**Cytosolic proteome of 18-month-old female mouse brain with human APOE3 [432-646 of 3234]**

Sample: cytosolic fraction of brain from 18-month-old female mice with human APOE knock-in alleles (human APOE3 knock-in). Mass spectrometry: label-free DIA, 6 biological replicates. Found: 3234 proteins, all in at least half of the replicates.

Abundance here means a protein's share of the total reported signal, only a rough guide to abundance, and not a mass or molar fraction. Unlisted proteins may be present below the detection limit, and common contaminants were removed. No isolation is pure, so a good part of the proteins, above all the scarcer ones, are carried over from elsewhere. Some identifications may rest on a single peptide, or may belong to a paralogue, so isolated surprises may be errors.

Gene	Protein id	Protein name	Abundance (ppm)	Found in
Aldh6a1	Q9EQ20	Methylmalonate-semialdehyde/malonate-semialdehyde dehydrogenase [acylating], mitochondrial	340	6/6
Sh3bgrl2	Q8BG73	SH3 domain-binding glutamic acid-rich-like protein 2	340	6/6
Rab27b	Q99P58	Ras-related protein Rab-27B	340	6/6
Dusp3	Q9D7X3	Dual specificity protein phosphatase 3	340	6/6
Cct5	P80316	T-complex protein 1 subunit epsilon	340	6/6
Prepl	Q8C167	Prolyl endopeptidase-like	340	6/6
Psmb4	P99026	Proteasome subunit beta type-4	340	6/6
Txnl1	Q8CDN6	Thioredoxin-like protein 1	340	6/6
Ap2s1	P62743	AP-2 complex subunit sigma	340	6/6
Plcb1	Q9Z1B3	1-phosphatidylinositol 4,5-bisphosphate phosphodiesterase beta-1	340	6/6
Ahsa1	Q8BK64	Activator of 90 kDa heat shock protein ATPase homolog 1	340	6/6
Acyp1	P56376	Acylphosphatase-1	340	6/6
Cndp2	Q9D1A2	Cytosolic non-specific dipeptidase	340	6/6
Map1lc3a	Q91VR7	Microtubule-associated protein 1 light chain 3 alpha	340	6/6
Oxct1	Q9D0K2	Succinyl-CoA:3-ketoacid coenzyme A transferase 1, mitochondrial	340	6/6
Psmb3	Q9R1P1	Proteasome subunit beta type-3	330	6/6
Snap25	P60879	Synaptosomal-associated protein 25	330	6/6
Pc	Q05920	Pyruvate carboxylase, mitochondrial	330	6/6
Blmh	Q8R016	Bleomycin hydrolase	330	6/6
Spr	Q64105	Sepiapterin reductase	330	6/6
Pde1a	Q61481	Dual specificity calcium/calmodulin-dependent 3',5'-cyclic nucleotide phosphodiesterase 1A	330	6/6
Tpt1	P63028	Translationally-controlled tumor protein	330	6/6
Gmps	Q3THK7	GMP synthase [glutamine-hydrolyzing]	330	6/6
Grk2	Q99MK8	Beta-adrenergic receptor kinase 1	330	6/6
Septin4	P28661	Septin-4	330	6/6
Gsta4	P24472	Glutathione S-transferase A4	330	6/6
Camkv	Q3UHL1	CaM kinase-like vesicle-associated protein	320	6/6
Txnrd1	Q9JMH6	Thioredoxin reductase 1, cytoplasmic	320	6/6
Psmc5	P62196	26S proteasome regulatory subunit 8	320	6/6
Rad23b	P54728	UV excision repair protein RAD23 homolog B	320	6/6
Dynlrb1	P62627	Dynein light chain roadblock-type 1	320	6/6
Ahcy	P50247	Adenosylhomocysteinase	320	6/6
Atp6v1b1	Q91YH6	V-type proton ATPase subunit B, kidney isoform	320	5/6
Rps3	P62908	Small ribosomal subunit protein uS3	320	6/6
Cap2	Q9CYT6	Adenylyl cyclase-associated protein 2	320	6/6
Epn1	Q80VP1	Epsin-1	320	6/6
Pafah1b1	P63005	Platelet-activating factor acetylhydrolase IB subunit beta	320	6/6
Npm1	Q61937	Nucleophosmin	320	6/6
Rpl7a	P12970	Large ribosomal subunit protein eL8	310	6/6
Rab7a	P51150	Ras-related protein Rab-7a	310	6/6
Aak1	Q3UHJ0	AP2-associated protein kinase 1	310	6/6
Psmc6	P62334	26S proteasome regulatory subunit 10B	310	6/6
Gmfb	Q9CQI3	Glia maturation factor beta	310	6/6
Nmt1	O70310	Glycylpeptide N-tetradecanoyltransferase 1	310	6/6
Capzb	P47757	F-actin-capping protein subunit beta	310	6/6
Psma6	Q9QUM9	Proteasome subunit alpha type-6	310	6/6
Gh1	P06880	Somatotropin	310	4/6
Ca8	P28651	Carbonic anhydrase-related protein	310	6/6
Oxr1	Q4KMM3	Oxidation resistance protein 1	310	6/6
Dync1li2	Q6PDL0	Cytoplasmic dynein 1 light intermediate chain 2	310	6/6
Pls3	Q99K51	Plastin-3	310	6/6
Prkar2b	P31324	cAMP-dependent protein kinase type II-beta regulatory subunit	310	6/6
Mapk3	Q63844	Mitogen-activated protein kinase 3	310	6/6
Rack1	P68040	Small ribosomal subunit protein RACK1	300	6/6
Rplp2	P99027	Large ribosomal subunit protein P2	300	6/6
Plpbp	Q9Z2Y8	Pyridoxal phosphate homeostasis protein	300	6/6
Isyna1	Q9JHU9	Inositol-3-phosphate synthase 1	300	6/6
Tcp1	P11983	T-complex protein 1 subunit alpha	300	6/6
Gps1	Q99LD4	COP9 signalosome complex subunit 1	300	6/6
Atp6v1d	P57746	V-type proton ATPase subunit D	300	6/6
Cdc42	P60766	Cell division control protein 42 homolog	300	6/6
Arl8a	Q8VEH3	ADP-ribosylation factor-like protein 8A	300	6/6
Camk2b	P28652	Calcium/calmodulin-dependent protein kinase type II subunit beta	300	6/6
Rpl36	P47964	Large ribosomal subunit protein eL36	300	6/6
Vapa	Q9WV55	Vesicle-associated membrane protein-associated protein A	300	6/6
Tsn	Q62348	Translin	300	6/6
Napa	Q9DB05	Alpha-soluble NSF attachment protein	300	6/6
Osbpl1a	Q91XL9	Oxysterol-binding protein-related protein 1	300	6/6
Csnk2a1	Q60737	Casein kinase II subunit alpha	290	6/6
Psma5	Q9Z2U1	Proteasome subunit alpha type-5	290	6/6
Lta4h	P24527	Leukotriene A-4 hydrolase	290	6/6
Hsph1	Q61699	Heat shock protein 105 kDa	290	6/6
Ugp2	Q91ZJ5	UTP--glucose-1-phosphate uridylyltransferase	290	6/6
Ncan	P55066	Neurocan core protein	290	6/6
Anp32a	O35381	Acidic leucine-rich nuclear phosphoprotein 32 family member A	290	6/6
Stk39	Q9Z1W9	STE20/SPS1-related proline-alanine-rich protein kinase	290	6/6
Nefh	P19246	Neurofilament heavy polypeptide	290	6/6
Mthfd1	Q922D8	C-1-tetrahydrofolate synthase, cytoplasmic	290	6/6
Rab2a	P53994	Ras-related protein Rab-2A	290	6/6
Phyhip	Q8K0S0	Phytanoyl-CoA hydroxylase-interacting protein	290	6/6
Rps6	P62754	Small ribosomal subunit protein eS6	290	6/6
Nars1	Q8BP47	Asparagine--tRNA ligase, cytoplasmic	290	6/6
Dclk1	Q9JLM8	Serine/threonine-protein kinase DCLK1	290	6/6
Capns1	O88456	Calpain small subunit 1	290	6/6
Ppp5c	Q60676	Serine/threonine-protein phosphatase 5	280	6/6
Hk2	O08528	Hexokinase-2	280	6/6
Ppp2r5e	Q61151	Serine/threonine-protein phosphatase 2A 56 kDa regulatory subunit epsilon isoform	280	6/6
Psma4	Q9R1P0	Proteasome subunit alpha type-4	280	6/6
Sh3glb2	Q8R3V5	Endophilin-B2	280	6/6
Arpc5	Q9CPW4	Actin-related protein 2/3 complex subunit 5	280	6/6
Dstn	Q9R0P5	Destrin	280	6/6
Cuta	Q9CQ89	Protein CutA	280	6/6
Rpl11	Q9CXW4	Large ribosomal subunit protein uL5	270	6/6
Pip5k1c	O70161	Phosphatidylinositol 4-phosphate 5-kinase type-1 gamma	270	6/6
Mtpn	P62774	Myotrophin	270	6/6
Hmgb1	P63158	High mobility group protein B1	270	6/6
Gad1	P48318	Glutamate decarboxylase 1	270	6/6
Srr	Q9QZX7	Serine racemase	270	6/6
Snx12	O70493	Sorting nexin-12	270	6/6
Acot9	Q9R0X4	Acyl-coenzyme A thioesterase 9, mitochondrial	270	6/6
Psmd6	Q99JI4	26S proteasome non-ATPase regulatory subunit 6	270	6/6
Atp2b2	Q9R0K7	Plasma membrane calcium-transporting ATPase 2	270	6/6
Abhd14b	Q8VCR7	Putative protein-lysine deacylase ABHD14B	270	6/6
Psmc2	P46471	26S proteasome regulatory subunit 7	270	6/6
Gucy1b1	O54865	Guanylate cyclase soluble subunit beta-1	270	6/6
Tom1l2	Q5SRX1	TOM1-like protein 2	270	6/6
Ubqln2	Q9QZM0	Ubiquilin-2	260	6/6
Vps29	Q9QZ88	Vacuolar protein sorting-associated protein 29	260	6/6
Ppp3cc	P48455	Serine/threonine-protein phosphatase 2B catalytic subunit gamma isoform	260	5/6
Pgrmc1	O55022	Membrane-associated progesterone receptor component 1	260	6/6
Bcat1	P24288	Branched-chain-amino-acid aminotransferase, cytosolic	260	6/6
Syne1	Q6ZWR6	Nesprin-1	260	6/6
Dars1	Q922B2	Aspartate--tRNA ligase, cytoplasmic	260	6/6
Lxn	P70202	Latexin	260	6/6
Atp1b2	P14231	Sodium/potassium-transporting ATPase subunit beta-2	260	6/6
Psmc1	P62192	26S proteasome regulatory subunit 4	260	6/6
Oat	P29758	Ornithine aminotransferase, mitochondrial	260	6/6
Pcbp2	Q61990	Poly(rC)-binding protein 2	260	6/6
Dhx9	O70133	ATP-dependent RNA helicase A	260	6/6
Pitpna	P53810	Phosphatidylinositol transfer protein alpha isoform	260	6/6
Ppp2r2a	Q6P1F6	Serine/threonine-protein phosphatase 2A 55 kDa regulatory subunit B alpha isoform	260	6/6
Ppp1r1b	Q60829	Protein phosphatase 1 regulatory subunit 1B	260	6/6
Rpl27	P61358	Large ribosomal subunit protein eL27	260	6/6
Nckap1	P28660	Nck-associated protein 1	260	6/6
Clta	O08585	Clathrin light chain A	260	6/6
Rps19	Q9CZX8	Small ribosomal subunit protein eS19	260	6/6
Prkaca	P05132	cAMP-dependent protein kinase catalytic subunit alpha	260	6/6
Dnajc6	Q80TZ3	Auxilin	260	6/6
Aldh7a1	Q9DBF1	Alpha-aminoadipic semialdehyde dehydrogenase	260	6/6
Serpina1d	Q00897	Alpha-1-antitrypsin 1-4	250	6/6
Psph	Q99LS3	Phosphoserine phosphatase	250	6/6
H2az1	P0C0S6	Histone H2A.Z	250	6/6
Inpp1	P49442	Inositol polyphosphate 1-phosphatase	250	6/6
Aldh1a1	P24549	Aldehyde dehydrogenase 1A1	250	6/6
Ddx1	Q91VR5	ATP-dependent RNA helicase DDX1	250	6/6
Prps1	Q9D7G0	Ribose-phosphate pyrophosphokinase 1	250	6/6
Hnrnpu	Q8VEK3	Heterogeneous nuclear ribonucleoprotein U	250	6/6
Cops3	O88543	COP9 signalosome complex subunit 3	250	6/6
Fah	P35505	Fumarylacetoacetase	250	6/6
Fabp7	P51880	Fatty acid-binding protein, brain	250	6/6
Cops2	P61202	COP9 signalosome complex subunit 2	250	6/6
Nherf1	P70441	Na(+)/H(+) exchange regulatory cofactor NHE-RF1	250	6/6
Ubqln1	Q8R317	Ubiquilin-1	250	6/6
Arl3	Q9WUL7	ADP-ribosylation factor-like protein 3	250	6/6
Lancl2	Q9JJK2	LanC-like protein 2	250	6/6
Cyria	Q8BHZ0	CYFIP-related Rac1 interactor A	250	6/6
Aldh2	P47738	Aldehyde dehydrogenase, mitochondrial	250	6/6
Rogdi	Q3TDK6	Protein rogdi homolog	250	6/6
Gls	D3Z7P3	Glutaminase kidney isoform, mitochondrial	250	6/6
Uba1y	P31254	Ubiquitin-like modifier-activating enzyme 1 Y	250	6/6
Ezr	P26040	Ezrin	250	6/6
Eif3c	Q8R1B4	Eukaryotic translation initiation factor 3 subunit C	250	6/6
Eif4h	Q9WUK2	Eukaryotic translation initiation factor 4H	250	6/6
Cacybp	Q9CXW3	Calcyclin-binding protein	250	6/6
Rps14	P62264	Small ribosomal subunit protein uS11	240	6/6
Epdr1	Q99M71	Mammalian ependymin-related protein 1	240	6/6
Acadl	P51174	Long-chain specific acyl-CoA dehydrogenase, mitochondrial	240	6/6
Idh3g	P70404	Isocitrate dehydrogenase [NAD] subunit gamma 1, mitochondrial	240	6/6
Cct7	P80313	T-complex protein 1 subunit eta	240	6/6
Psmd5	Q8BJY1	26S proteasome non-ATPase regulatory subunit 5	240	6/6
Rplp0	P14869	Large ribosomal subunit protein uL10	240	6/6
Rpl10	Q6ZWV3	Large ribosomal subunit protein uL16	240	6/6
Pdap1	Q3UHX2	28 kDa heat- and acid-stable phosphoprotein	240	6/6
Tufm	Q8BFR5	Elongation factor Tu, mitochondrial	240	6/6
Eci1	P42125	Enoyl-CoA delta isomerase 1, mitochondrial	240	6/6
Tpm1	P58771	Tropomyosin alpha-1 chain	240	6/6
Dctn1	O08788	Dynactin subunit 1	240	6/6
Psmd9	Q9CR00	26S proteasome non-ATPase regulatory subunit 9	240	6/6
Vdac1	Q60932	Non-selective voltage-gated ion channel VDAC1	240	6/6
Lgals1	P16045	Galectin-1	240	6/6
Txndc17	Q9CQM5	Thioredoxin domain-containing protein 17	240	6/6
Pacs1	Q8K212	Phosphofurin acidic cluster sorting protein 1	240	6/6
Diras2	Q5PR73	GTP-binding protein Di-Ras2	240	6/6
G6pdx	Q00612	Glucose-6-phosphate 1-dehydrogenase X	240	6/6
Ahcyl1	Q80SW1	S-adenosylhomocysteine hydrolase-like protein 1	240	6/6
Rabl3	Q9D4V7	Rab-like protein 3	240	4/6
Klc1	O88447	Kinesin light chain 1	230	6/6
Gsr	P47791	Glutathione reductase, mitochondrial	230	6/6
Farsb	Q9WUA2	Phenylalanine--tRNA ligase beta subunit	230	6/6
Ehd3	Q9QXY6	EH domain-containing protein 3	230	6/6
Anxa3	O35639	Annexin A3	230	6/6
Sh3bgrl3	Q91VW3	SH3 domain-binding glutamic acid-rich-like protein 3	230	6/6
Kif5c	P28738	Kinesin heavy chain isoform 5C	230	6/6
Cops4	O88544	COP9 signalosome complex subunit 4	230	6/6
Nampt	Q99KQ4	Nicotinamide phosphoribosyltransferase	230	6/6
Dmxl2	Q8BPN8	DmX-like protein 2	230	6/6
Hnrnpd	Q60668	Heterogeneous nuclear ribonucleoprotein D0	230	6/6
Nme2	Q01768	Nucleoside diphosphate kinase B	230	6/6
Pgls	Q9CQ60	6-phosphogluconolactonase	230	6/6
Hspa2	P17156	Heat shock-related 70 kDa protein 2	230	6/6
Psmd11	Q8BG32	26S proteasome non-ATPase regulatory subunit 11	230	6/6
Usp7	Q6A4J8	Ubiquitin carboxyl-terminal hydrolase 7	230	6/6
Brsk2	Q69Z98	Serine/threonine-protein kinase BRSK2	230	6/6
Add1	Q9QYC0	Alpha-adducin	230	6/6
H2ac20	Q64523	Histone H2A type 2-C	230	6/6
Cyth2	P63034	Cytohesin-2	230	6/6
Tars1	Q9D0R2	Threonine--tRNA ligase 1, cytoplasmic	230	6/6
Set	Q9EQU5	Protein SET	230	6/6
S100a1	P56565	Protein S100-A1	230	6/6
Myh10	Q61879	Myosin-10	230	6/6
Aldh5a1	Q8BWF0	Succinate-semialdehyde dehydrogenase, mitochondrial	230	6/6
Skp1	Q9WTX5	S-phase kinase-associated protein 1	230	6/6
Slc6a11	P31650	Sodium- and chloride-dependent GABA transporter 3	230	6/6
Ptms	Q9D0J8	Parathymosin	230	6/6
Yars1	Q91WQ3	Tyrosine--tRNA ligase, cytoplasmic	230	6/6
Vps26b	Q8C0E2	Vacuolar protein sorting-associated protein 26B	220	6/6
Rpl24	Q8BP67	Large ribosomal subunit protein eL24	220	6/6
Atox1	O08997	Copper transport protein ATOX1	220	6/6
Ddb1	Q3U1J4	DNA damage-binding protein 1	220	6/6
Cd47	Q61735	Leukocyte surface antigen CD47	220	6/6
Ganab	Q8BHN3	Neutral alpha-glucosidase AB	220	6/6
Hspa1a	Q61696	Heat shock 70 kDa protein 1A	220	6/6
Cttn	Q60598	Src substrate cortactin	220	6/6
Prep	Q9QUR6	Prolyl endopeptidase	220	6/6
Rpl10a	P53026	Large ribosomal subunit protein uL1	220	6/6